# Zdhhc17, Palmitoyltransferase ZDHHC17 in Rattus norvegicus [E9PTT0]

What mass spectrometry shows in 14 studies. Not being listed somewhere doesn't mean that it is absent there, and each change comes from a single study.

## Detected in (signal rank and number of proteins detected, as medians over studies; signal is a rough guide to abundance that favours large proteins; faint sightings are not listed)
trigeminal ganglion: rank 2300 of 4800 (1 study)
spinal cord: rank 2800 of 6600 (3 studies, 2000 to 3300)
lateral septum: rank 2500 of 3800 (1 study)
INS-1E cells: rank 4200 of 10000 (1 study)
cerebellum molecular layer: rank 3100 of 5100 (1 study)
cerebellar white matter: rank 3200 of 4900 (1 study)
heart: rank 3900 of 6700 (1 study)
hippocampus: rank 4400 of 8500 (2 studies, 3800 to 5000)
frontal cortex: rank 4000 of 6700 (1 study)
glomerulus: rank 4000 of 6200 (1 study)
bone marrow mesenchymal stromal cells: rank 4700 of 7300 (1 study)

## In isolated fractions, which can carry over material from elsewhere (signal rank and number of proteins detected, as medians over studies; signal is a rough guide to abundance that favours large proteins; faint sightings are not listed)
INS-1E cells, membranes: rank 2000 of 9300 (1 study)

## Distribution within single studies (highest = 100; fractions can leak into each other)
fractions of INS-1E cells: membranes 100, nucleus 51, whole 35

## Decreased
3 days of differentiation vs undifferentiated myoblasts [membrane-enriched fraction of rat L6 myoblast cell line differentiated into myotubes]: 1.3-fold (n=3)
7-day myotubes vs undifferentiated myoblasts [membrane-enriched fraction of rat L6 myoblast cell line differentiated into myotubes]: 1.6-fold (n=3)

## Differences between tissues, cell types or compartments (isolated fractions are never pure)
membrane fraction vs total lysate [Rattus norvegicus INS-1E cells]: 2.4-fold higher (n=3)